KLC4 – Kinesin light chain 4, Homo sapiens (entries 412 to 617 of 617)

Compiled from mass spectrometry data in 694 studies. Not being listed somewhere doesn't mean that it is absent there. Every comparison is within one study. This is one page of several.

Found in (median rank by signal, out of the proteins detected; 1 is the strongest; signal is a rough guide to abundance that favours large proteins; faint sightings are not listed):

bone marrow mesenchymal stem cells; rank 4400 of 7100 (1 study)
DU145 cells; rank 4100 of 6000 (1 study)
pericytes; rank 4300 of 6500 (1 study)
HCT116 cells; rank 4700 of 7800 (9 studies, middle half 2400 to 4900)
peripheral blood mononuclear cells; rank 4200 of 6300 (2 studies, 4100 to 4300)
fibroblasts (Homo sapiens with human cytomegalovirus); rank 4300 of 6600 (1 study)
THP-1 macrophages (Homo sapiens with Vaccinia virus); rank 4500 of 7200 (1 study)
TIG-3 cells; rank 4400 of 6700 (1 study)
skin organoid epidermis; rank 4500 of 7100 (1 study)
hippocampal graft (Homo sapiens with Mus musculus); rank 4700 of 7600 (1 study)
pancreatic cancer cells; rank 4600 of 7000 (2 studies, 3700 to 5400)
gastric cancer cell lines; rank 4700 of 7500 (1 study)
MEL202 R625G-DEG cells; rank 4900 of 7900 (1 study)
NCI-H1568 cells; rank 4700 of 7200 (1 study)
SK-MEL-2 cells; rank 5000 of 8000 (1 study)
placenta barrier model; rank 4800 of 7200 (1 study)
PSN1 cells; rank 5400 of 8900 (1 study)
OV231 cells; rank 5000 of 7200 (1 study)
SK-MEL-147 cells; rank 5200 of 8000 (1 study)
SNU-C5 cells; rank 5300 of 8000 (1 study)
SNU-C5 cells (Homo sapiens with Escherichia coli); rank 5700 of 9100 (1 study)
IMR-90 cells; rank 5200 of 7500 (1 study)
MIA PaCa-2 cells; rank 6000 of 8600 (1 study)

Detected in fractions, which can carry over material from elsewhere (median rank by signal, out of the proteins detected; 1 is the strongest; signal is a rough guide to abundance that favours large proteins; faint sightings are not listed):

seminal plasma, extracellular vesicles; rank 110 of 2200 (1 study)
LAPC-4 cells, extracellular vesicles; rank 940 of 5600 (1 study)
engineered vascular tissue, soluble extract; rank 1700 of 8100 (1 study)

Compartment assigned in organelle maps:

cytosol; SGBS adipocytes, iNeurons, A549 cells

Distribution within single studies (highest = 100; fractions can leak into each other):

HCC1569 cells 100, HCC70 cells 61, MCF7 cells 54, HCC1937 cells 53, down to BT-549 cells 36
HCC1419 cells 100, MDA-MB-157 cells 77, T47D cells 70, HCC1143 cells 66, down to CAL-51 cells 40
HCC1599 cells 100, SUM185PE cells 87, HCC1937 cells 75, MDA-MB-468 cells 66, down to BT-549 cells 46
HT-29 cells 100, induced pluripotent stem cells 29, RKO cells 13
COR-L24 cells 100, TT cells 65, SU.86.86 cells 21, KYSE-270 cells 20
adipocytes 100, white adipose tissue 77, stromal vascular fraction 38
HepG2 cells 100, SNU-387 cells 98, PH5CH hepatocytes 75, SNU-182 cells 74, down to HuH-6 cells 48
A431 cells 100, MCF7 cells 74, Jurkat cells 58, NCI-H1975 cells 56, down to BLM cells 27
AsPC-1 cells 100, SW1990 cells 48, HPAC cells 21, MIA PaCa-2 cells 5, down to Panc 10.05 cells 2
HepG2 cells 100, SNU-387 cells 97, PH5CH cells 75, SNU-182 cells 74, down to Huh-6 cells 48
OVSAHO cells 100, KURAMOCHI cells 97, CaOV3 cells 70, SK-OV-3 cells 47, down to ES-2 cells 20
fractions of neural stem cells: cytosol 100, whole 75, nucleus 25

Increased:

human 1BR3-hTERT immortalized fibroblasts | 6 Gy irradiation (48 h) vs untreated, in PBRM1 knockout cells | 1.8× (n=2)
human A375 melanoma cells | vemurafenib (24 h) vs untreated | 1.7× (n=3)
human A431 epidermoid carcinoma cells | gefitinib (48 h) vs untreated, both with control siRNA | 1.5× (n=3)
human A431 epidermoid carcinoma cells | gefitinib (48 h) vs untreated, both with BCL6 siRNA | 1.5× (n=3)
human A549 cells | PR8 wild-type influenza A virus infection vs mock | 1.6× (n=6)
human A549 cells | PR8 virus with NS1 F103/M106 infection vs mock | 1.6× (n=6)
human A549 lung adenocarcinoma cells pre-treated with interferon alpha | RTCB knockout vs non-targeting control, both pre-treated with interferon alpha | quantified only in RTCB KO (n=4)
human Calu-3 cells | SARS-CoV-2 infection (24 h) vs mock | 1.5× (n=3)
human cerebral organoids derived from stem cells | day 43 vs day 0 of differentiation | 1.6× (n=4)
human cerebral organoids derived from stem cells | day 70 vs day 0 of differentiation | 1.5× (n=4)
human cerebral organoids derived from stem cells | day 120 vs day 0 of differentiation | 1.4× (n=4)
differentiated epithelial cells of human colon organoids grown in vitro vs stem cells of human colon organoids grown in vitro | differentiated cells vs stem cells | 2.1× (n=3)
cultured human cells (FamC set) | Torin vs DMSO | 1.4× (n=4)
human neural stem cells differentiated in culture for 14 days vs human neural stem cells in culture | 14 days of differentiation (PBS) vs undifferentiated | 2.5× (n=3)
embryoid bodies differentiated from human hi12 iPSCs vs human hi12 induced pluripotent stem cells | embryoid bodies vs iPSCs | 1.3× (n=3)
human HEK293 cells | MRPS31 knockout vs wild type | 1.7× (n=4)
human HT-29 colorectal adenocarcinoma cells | 25 µM mitragynine (24 h) vs DMSO vehicle | 2.2× (n=5)
human HT-29 colorectal adenocarcinoma cells | 50 µM mitragynine (24 h) vs DMSO vehicle | 1.6× (n=5)
human hTERT RPE-1 retinal pigment epithelial cells | ionizing radiation-induced senescence vs proliferating cells | 1.6× (n=4)
proliferative early-passage human IMR90 lung fibroblasts | serum starvation (0.01% FBS, 1 day) vs complete medium | 2.7× (n=3)
induced hepatocytes differentiated from human iPSCs in culture vs human induced pluripotent stem cells | induced hepatocytes vs iPSCs, both control | 2.6× (n=5)
human hiPSC-derived Ngn2-induced neurons vs human hiPSCs | Ngn2-induced neurons (18 days) vs hiPSCs | 2.7× (n=2)
H9 human embryonic stem cells differentiating into induced neurons by NGN2 induction | day 2 vs day 0 of neuronal differentiation | 1.5× (n=2)
H9 human embryonic stem cells differentiating into induced neurons by NGN2 induction | day 4 vs day 0 of neuronal differentiation | 1.7× (n=2)
H9 human embryonic stem cells differentiating into induced neurons by NGN2 induction | day 6 vs day 0 of neuronal differentiation | 1.8× (n=2)
H9 human embryonic stem cells differentiating into induced neurons by NGN2 induction | day 8 vs day 0 of neuronal differentiation | 2.6× (n=2); this study has 2 more such comparisons
human iPSC-derived NGN2-induced glial-free excitatory neurons (igNeurons) differentiated from iPSCs | 9 days of differentiation vs undifferentiated iPSCs | 4.5× (n=3)
human iPSC-derived NGN2-induced glial-free excitatory neurons (igNeurons) differentiated from iPSCs | day 40 neurons vs undifferentiated iPSCs | 3.3× (n=3)
human H9 embryonic stem cell-derived induced neurons at day 20 of differentiation | ATG12 knockout vs wild type | 1.3× (n=4)
human iPSC-derived cells carrying doxycycline-inducible NGN2, cultured feeder-free | day 7 of neuronal induction vs undifferentiated iPSCs | 4.1× (n=3)
human iPSC-derived cells carrying doxycycline-inducible NGN2, cultured feeder-free | day 14 of neuronal induction vs undifferentiated iPSCs | 3.9× (n=3)
human KOLF2.1J iPSCs differentiated into neurons in culture | day 7 of neuronal differentiation vs undifferentiated iPSCs | 2× (n=5)
human KOLF2.1J iPSCs differentiated into neurons in culture | day 10 of neuronal differentiation vs undifferentiated iPSCs | 3× (n=5)
human KOLF2.1J iPSCs differentiated into neurons in culture | day 14 of neuronal differentiation vs undifferentiated iPSCs | 3.4× (n=5)
human KOLF2.1J iPSCs differentiated into neurons in culture | day 21 of neuronal differentiation vs undifferentiated iPSCs | 3.2× (n=5)
human KOLF2.1J iPSCs differentiated into neurons in culture | day 28 of neuronal differentiation vs undifferentiated iPSCs | 3.2× (n=5)
human Ff-I01 iPSCs differentiated into hepatocyte-like cells in 2D culture | day 11 of differentiation vs day 0 iPSCs | 1.3× (n=3)
human Ff-I01 iPSCs differentiated into hepatocyte-like cells in 2D culture | day 13 of differentiation vs day 0 iPSCs | 1.7× (n=3)
human Ff-I01 iPSCs differentiated into hepatocyte-like cells in 2D culture | day 21 of differentiation vs day 0 iPSCs | 2.2× (n=3)
human jejunal enteroids derived from adult stem cells | basal-out suspension culture vs Matrigel culture, both in differentiation medium for 6 days | 1.9× (n=4)
human jejunal enteroids derived from adult stem cells | apical-out suspension culture vs Matrigel culture, both in differentiation medium for 6 days | 3.1× (n=4)
human K562 cells with SNORD127 gene inactivated | PMA vs untreated, in SNORD127-inactivated cells | 1.9× (n=3)
human K562 cells with SNORD98 gene inactivated | PMA vs untreated, in SNORD98-inactivated cells | 2.1× (n=4)
human K562 cells with SNORD91A gene inactivated | PMA vs untreated, in SNORD91A-inactivated cells | 2× (n=4)
human K562 cells stably transduced with a lentiviral vector | LIN28A overexpression vs empty vector | 1.4× (n=3)
immortalized human KM155C25 skeletal muscle satellite cells | differentiation day 2 (48 h) vs proliferating myoblasts (day -1) | 1.3× (n=3)
immortalized human KM155C25 skeletal muscle satellite cells | differentiation day 3 (72 h) vs proliferating myoblasts (day -1) | 1.4× (n=3)
immortalized human KM155C25 skeletal muscle satellite cells | differentiation day 4 (96 h) vs proliferating myoblasts (day -1) | 1.6× (n=3)
human LUHMES cells differentiated towards neurons in culture | day 15 of differentiation vs day 0, wild type | 7.2× (n=3)
human MCF-7 breast cancer cells | FGF2 (24 h) vs control | 1.7× (n=3)
human MCF7 breast cancer cells | STARD7 shRNA knockdown vs control shRNA | 2.7× (n=3)
human MCF7 breast cancer cells | long-term estrogen-deprived (LTED) vs parental, both serum-starved and unstimulated | 1.8× (n=3)
human MCF7 breast cancer cells | tamoxifen-resistant (TAMR) vs parental, both serum-starved and unstimulated | 1.8× (n=3)
human MCF7 breast cancer cells | long-term estrogen-deprived (LTED) cells in their own estrogen-free medium vs parental cells in normal medium | 2× (n=3)
human MCF7 breast cancer cells | tamoxifen-resistant (TAMR) cells with 4-hydroxytamoxifen vs parental cells in normal medium | 2.5× (n=3)
human MCF7 breast cancer cells | long-term estrogen deprivation vs parental regular medium | 1.8× (n=3)
human MDA-MB-231 triple-negative breast cancer cells | cisplatin-resistant vs cisplatin-sensitive | 1.5× (n=3)
human MDA-MB-231 triple-negative breast cancer cells | radioresistant vs parental (radiosensitive) | 1.8× (n=3)
human MIA PaCa-2 pancreatic cancer cells | hydroxychloroquine vs water control | quantified only in HCQ (n=3)
human MM.1S multiple myeloma cells | YKL-06-102 (24 h) vs DMSO | 1.5× (n=2)
human pancreatic ductal adenocarcinoma cells | JWJ-01-306 (5 days) vs DMSO | 2.8× (n=3)
human pancreatic ductal adenocarcinoma cells | sotorasib plus JWJ-01-306 vs sotorasib alone (5 days) | 2.3× (n=3)
human ReNcell neural stem cells differentiated into neurons | day 3 vs day 0 of neuronal induction, 2D culture | 1.8× (n=2)
human ReNcell neural stem cells differentiated into neurons | day 8 vs day 0 of neuronal induction, 2D culture | 2.3× (n=2)
human ReNcell neural stem cells differentiated into neurons | day 18 vs day 0 of neuronal induction, 2D culture | 1.9× (n=2)
human ReNcell neural stem cells differentiated into neurons | day 3 vs day 0 of neuronal induction, 3D culture | 1.6× (n=2); this study has 2 more such comparisons
human SH-SY5Y neuroblastoma cells | differentiated vs undifferentiated, wild type | 2× (n=3)
PMA-differentiated human THP-1 macrophages vs human THP-1 cells | PMA-differentiated M0 macrophages vs undifferentiated THP-1 monocytes | 1.6× (n=3)
primary human umbilical vein endothelial cells (HUVEC) | 1 mM glyoxal (48 h) vs untreated | 1.7× (n=4)
human WERI-RB1 retinoblastoma cells | etoposide-resistant WERI-ETOR vs parental WERI-RB1 | 1.5× (n=5)

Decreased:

primary B cells isolated from human peripheral blood and cultured | EBV infection (2 days) vs uninfected | 1.3× (n=3)
primary B cells isolated from human peripheral blood and cultured | EBV infection (4 days) vs uninfected | 1.7× (n=3)
primary B cells isolated from human peripheral blood and cultured | EBV infection (7 days) vs uninfected | 1.5× (n=3)
primary B cells isolated from human peripheral blood and cultured | EBV infection (14 days) vs uninfected | 1.4× (n=3)
human Calu-3 lung adenocarcinoma cells | alpha variant SARS-CoV-2 (7 days) vs not infected | 1.3× (n=3)
human HCT116 colorectal cancer cells | BRG1 knockout after 8 months vs early time point | 1.3× (n=2)
hepatic progenitor cells (day 9 of differentiation) derived from human embryonic stem cells | HNF4A DNA-binding domain deletion vs wild type, at day 9 | 2.3× (n=4)
human HMC3 microglial cells | narciclasine (24 h) vs DMSO | 1.7× (n=3)
human induced pluripotent stem cells 201B7 vs human dermal fibroblasts HDF1388 in culture | iPSC 201B7 vs parental dermal fibroblasts | 7.7× (n=3)
human Ff-I01 iPSCs differentiated into hepatocyte-like cells in 2D culture | day 7 of differentiation vs day 0 iPSCs | 1.3× (n=3)
adjacent non-tumour kidney tissue from patients with chromophobe renal cell carcinoma | chromophobe renal cell carcinoma tumour vs adjacent healthy kidney tissue | quantified only in healthy kidney (n=10)
human LNCaP prostate cancer cells vs human RWPE-1 benign prostate epithelial cells | LNCaP prostate cancer cells vs benign RWPE-1 cells, both in MEM | 1.9× (n=3)
early-stage non-small cell lung cancer tumours | squamous cell carcinoma vs adenocarcinoma | 1.3× (n=32)
hSYN1::dTomato-positive cells FACS-sorted from telencephalic organoids grown from human H9 dual reporter stem cells | day 120 vs day 40 in hSYN1::dTomato+ neurons | 1.5× (n=3)
formalin-fixed paraffin-embedded pancreas tissue from people | pancreatoblastoma vs normal | 1.5× (n=9)
human PaTu-8902 pancreatic cancer cells | 500 nM brequinar (7 days) vs DMSO | 1.7× (n=3)
human PaTu-8902 pancreatic cancer cells | 5 uM brequinar (7 days) vs DMSO | 1.5× (n=3)
human RPE1 cells arrested in G1 with palbociclib | enlarged cells vs contact-inhibited cells, both in palbociclib for 6 days | 1.8× (n=3)
patient-derived SU-DIPGXIII diffuse midline glioma cells | FB23-2 (8 µM, 24 h) vs DMSO | quantified only in DMSO control (n=3)
human UM-Chor1 chordoma cells expressing Cas9 | TBXT-inhibiting DARPin D4 vs control DARPin E3_5, both with non-targeting sgRNA | 1.5× (n=3)

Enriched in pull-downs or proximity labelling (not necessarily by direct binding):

co-immunoprecipitates from transfected human cells | IL-23alpha co-IP vs empty vector, both UV-irradiated | 4.1× (n=3)
APEX2 proximity-labelling streptavidin pull-downs from human HEK293 Flp-In T-REx cells | APEX2-ULK1 vs APEX2 alone, both with non-targeting siRNA | 5.1× (n=3)
human 293T cells | organic solvent extraction of cross-linked nucleic acid-protein complexes vs total cell lysate | 24× (n=3)
streptavidin pull-downs of biotinylated proteins from human HEK293T cells | APEX2-HspB2 with equimolar HspB3 vs APEX2-NLS control | 5.2× (n=2)
BioID streptavidin pull-downs from human HEK293T cells | TRMT112-BirA* pull-down vs eGFP-BirA* | 3.8× (n=5)
immunoprecipitates from human IGR37 melanoma cells | anti-EZH2 pull-down vs IgG control | quantified only in EZH2 IP (n=3)
immunoprecipitates from human LM MEL45 melanoma cells | anti-EZH2 pull-down vs IgG control | quantified only in EZH2 IP (n=3)
APEX2 proximity-labelling streptavidin pull-downs from human U2OS Flp-In T-REx cells expressing mitochondria-anchored FRB-FIS1 | APEX2-ULK1 wild type vs APEX2 alone, both tethered to mitochondria | 5.1× (n=3)

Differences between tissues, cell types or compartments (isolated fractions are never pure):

Homo sapiens | primary adipocytes vs stromal vascular fraction | 2.6× higher (n=7)
Homo sapiens CD4+ T cells | nucleus vs cytosol, resting cells | 3.7× lower (n=3)
Homo sapiens CD4+ T cells | membrane/organelle fraction vs cytosol, resting cells | 3.1× lower (n=3)
Homo sapiens | cultured fibroblasts vs cultured keratinocytes | 2× lower (n=5)
conditioned medium of human DiFi colorectal cancer cells | supermeres vs extracellular vesicle pellet, 3D culture | quantified only in EV pellet 3D (n=3)
Homo sapiens HEK293F cells | nuclear fraction vs cytoplasmic fraction | 2.7× lower (n=4)
human HEK293T cells expressing cleavable epitope-tagged REEP5 | microsomes vs cell lysate | 1.4× lower (n=3)
human HEK293T cells expressing cleavable epitope-tagged SEC61b | microsomes vs cell lysate | 1.5× lower (n=3)
Homo sapiens | hepatic stellate cells vs hepatocytes | 4× lower (n=3)
Homo sapiens | HT-29 cells vs iPSCs | 3.4× higher (n=3)
Homo sapiens iPSC-derived cortical neurons | neurites vs somata, wild-type ZNF804A | 1.8× higher (n=5)
Homo sapiens | KURAMOCHI vs NIHOVCAR3 cells | 4.3× higher (n=6)
Homo sapiens | liver sinusoidal endothelial cells vs hepatocytes | 4.4× lower (n=3)
human neural stem cells | nucleus vs whole cell input | 2.4× lower (n=4)
human neural stem cells | nucleus vs cytosol | 3.4× lower (n=4)
Homo sapiens | RKO cells vs iPSCs | 2.2× lower (n=3)
Homo sapiens | whole adipose tissue vs stromal vascular fraction | 2.1× higher (n=7)

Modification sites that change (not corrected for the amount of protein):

S163 phosphorylation (Q9NSK0): human MIA PaCa-2 pancreatic cancer cells | MRTX1257 (24 h) vs DMSO | 1.4× higher (n=4)
S460 phosphorylation (Q9NSK0): human NCI-H358 lung cancer cells | MRTX1257 (72 h) vs DMSO | 1.4× higher (n=4)
S460 phosphorylation (Q9NSK0): human OVCAR5 ovarian cancer cells | cisplatin for 24 h vs untreated, V5 control cells | 1.8× lower (n=4)
S460 phosphorylation (Q9NSK0): human OVCAR5 ovarian cancer cells | cisplatin for 24 h vs untreated, V5-CT45 cells | 3.1× lower (n=4)
S460 phosphorylation (Q9NSK0): human RPE1 epithelial cells | DYRK1B-SFB overexpression (doxycycline, 36 h) vs DYRK1B control line | 1.5× lower (n=2)
S460 phosphorylation (Q9NSK0): human RPE-1 retinal pigment epithelial cells | DYRK1A(WT)-SFB overexpression vs parental | 1.5× lower (n=4)
S460 phosphorylation (Q9NSK0): human RPE-1 retinal pigment epithelial cells | kinase-dead DYRK1A(K188R)-SFB vs wild-type DYRK1A-SFB overexpression | 1.5× higher (n=4)
S460 phosphorylation (Q9NSK0): human SW-480 colorectal adenocarcinoma cells | LB-100 (4 µM, 12 h) vs untreated | 2× higher (n=4)
S519 phosphorylation (Q9NSK0): human 59M ovarian cancer cells | CT45 siRNA vs control siRNA, untreated | 2.3× lower (n=4)
S519 phosphorylation (Q9NSK0): human BL-2 Burkitt lymphoma cells | 30 min anti-IgM stimulation vs unstimulated, both with DMSO solvent | 1.7× higher (n=2)
S519 phosphorylation (Q9NSK0): human OVCAR5 ovarian cancer cells | cisplatin for 24 h vs untreated, V5-CT45 cells | quantified only in CT45 cisplatin 24h (n=4)
S519 phosphorylation (Q9NSK0): human retinal pigment epithelial cells | USP7 inhibitor (2 h) vs untreated | 1.6× higher (n=3)
S519 phosphorylation (Q9NSK0): human retinal pigment epithelial cells | USP7 inhibitor (4 h) vs untreated | 1.4× higher (n=2)
S519 phosphorylation (Q9NSK0): human RPE1 epithelial cells | DYRK1B-SFB overexpression (doxycycline, 36 h) vs DYRK1B control line | 1.6× higher (n=2)
S519 phosphorylation (Q9NSK0): human pluripotent stem cells differentiating into cerebral organoids | 4 days vs 0 min of differentiation | 1.5× higher (n=4)
S519 phosphorylation (Q9NSK0): human pluripotent stem cells differentiating into cerebral organoids | 8 days vs 0 min of differentiation | 1.6× higher (n=4)
S565 phosphorylation (Q9NSK0): human 59M ovarian cancer cells | CT45 siRNA vs control siRNA, untreated | 2× lower (n=4)
S565 phosphorylation (Q9NSK0): washed blood platelets from healthy adult volunteers | CRP-XL (10 µg/ml, 5 min) vs resting | 2.2× lower (n=5)
S565 phosphorylation (Q9NSK0): human NCI-H358 lung cancer cells | MRTX1257 (24 h) vs DMSO | 1.6× higher (n=4)
S565 phosphorylation (Q9NSK0): human HCT116 cells | Salmonella infection (2 h) vs uninfected | 1.6× higher (n=3)
S565 phosphorylation (Q9NSK0): human MIA PaCa-2 pancreatic cancer cells | MRTX1257 (24 h) vs DMSO | 1.6× higher (n=4)
S565 phosphorylation (Q9NSK0): human OVCAR-8 ovarian cancer cells | brigatinib (2.5 µM, 24 h) vs untreated | 1.8× lower (n=3)
S565 phosphorylation (Q9NSK0): human PANC-1 pancreatic carcinoma cells | vvDD-IL2 vaccinia virus infection vs mock | 2.1× higher (n=4)
S565 phosphorylation (Q9NSK0): human RPE1 epithelial cells | DYRK1B-SFB overexpression (doxycycline, 36 h) vs DYRK1B control line | 2.1× higher (n=2)
S565 phosphorylation (Q9NSK0): differentiated human SGBS adipocytes at day 12 | 2 µM rosiglitazone vs solvent control | 3.1× higher (n=4)
S565 phosphorylation (Q9NSK0): differentiated human SGBS adipocytes at day 12 vs human SGBS preadipocytes | differentiated adipocytes (solvent) vs preadipocytes | 4× higher (n=4)
S565 phosphorylation (Q9NSK0): human skin-derived mast cells cultured from skin | SCF (30 min) vs untreated | 1.8× lower (n=3)
S565 phosphorylation (Q9NSK0): human skin-derived mast cells cultured from foreskin tissue | SCF (30 min) vs untreated | 1.8× lower (n=3)
S565 phosphorylation (Q9NSK0): human pluripotent stem cells differentiating into cerebral organoids | 8 days vs 0 min of differentiation | 1.6× higher (n=4)
S565 phosphorylation (Q9NSK0): human SW-480 colorectal adenocarcinoma cells | LB-100 (4 µM, 12 h) vs untreated | 1.8× higher (n=4)
S566 phosphorylation (Q9NSK0): washed blood platelets from healthy adult volunteers | CRP-XL (10 µg/ml, 5 min) vs resting | 3.2× higher (n=5)
S566 phosphorylation (Q9NSK0): human cardiac myocytes (HCM) in culture | 10% serum (10 min) vs untreated | 2.7× lower (n=4)
S566 phosphorylation (Q9NSK0): human primary CD8+ T cells | prostaglandin E2 vs untreated | 3× higher (n=5)
S566 phosphorylation (Q9NSK0): human HaCaT cells | 10% serum (10 min) vs untreated | 6.8× higher (n=4)
S566 phosphorylation (Q9NSK0): left ventricle myocardium of adult humans | advanced heart failure vs non-failing control | 3.3× lower (n=8)
S566 phosphorylation (Q9NSK0): human HepG2 cells | 10% serum (10 min) vs untreated | 1.9× lower (n=4)
S566 phosphorylation (Q9NSK0): human liver cancer cells | PIM3 overexpression vs control | 2.4× higher (n=3)
S566 phosphorylation (Q9NSK0): human ML-1 cells | 10% serum (10 min) vs untreated | 1.5× higher (n=4)
S566 phosphorylation (Q9NSK0): human RPE1 epithelial cells | DYRK1B-SFB overexpression (doxycycline, 36 h) vs DYRK1B control line | 1.4× higher (n=2)
S566 phosphorylation (Q9NSK0): differentiated human SGBS adipocytes at day 12 | 2 µM rosiglitazone vs solvent control | 5.8× higher (n=4)
S566 phosphorylation (Q9NSK0): differentiated human SGBS adipocytes at day 12 vs human SGBS preadipocytes | differentiated adipocytes (solvent) vs preadipocytes | 4.7× lower (n=4)
S590 phosphorylation (Q9NSK0): human 59M ovarian cancer cells | CT45 siRNA vs control siRNA, carboplatin | 1.7× lower (n=4)
S590 phosphorylation (Q9NSK0): human Jurkat T cells | activation for 15 min vs unstimulated | 1.5× lower (n=3)
S590 phosphorylation (Q9NSK0): human Jurkat T cells | activation for 6 h vs unstimulated | 1.8× lower (n=3)
S590 phosphorylation (Q9NSK0): human OVCAR5 ovarian cancer cells | cisplatin for 24 h vs untreated, V5-CT45 cells | 1.7× lower (n=4)
S590 phosphorylation (Q9NSK0): human RPE1 epithelial cells | DYRK1B-SFB overexpression (doxycycline, 36 h) vs DYRK1B control line | 1.8× higher (n=2)
S590 phosphorylation (Q9NSK0): differentiated human SGBS adipocytes at day 12 | 2 µM rosiglitazone vs solvent control | 33× higher (n=4)
S590 phosphorylation (Q9NSK0): human pluripotent stem cells differentiating into cerebral organoids | 8 days vs 0 min of differentiation | 1.4× higher (n=4)
S609 and/or S611 phosphorylation (Q9NSK0): differentiated human SGBS adipocytes at day 12 | 2 µM rosiglitazone vs solvent control | 2.2× higher (n=4)
S609 and/or S611 phosphorylation (Q9NSK0): differentiated human SGBS adipocytes at day 12 vs human SGBS preadipocytes | differentiated adipocytes (solvent) vs preadipocytes | 1.9× higher (n=4)
T612 phosphorylation (Q9NSK0): washed blood platelets from healthy adult volunteers | CRP-XL (10 µg/ml, 5 min) vs resting | 1.5× lower (n=5)
Y205 phosphotyrosine (Q9NSK0): human TMD8 lymphoma cells expressing BTK | BTK L528W vs wild-type BTK, both DMSO-treated | 1.6× higher (n=2)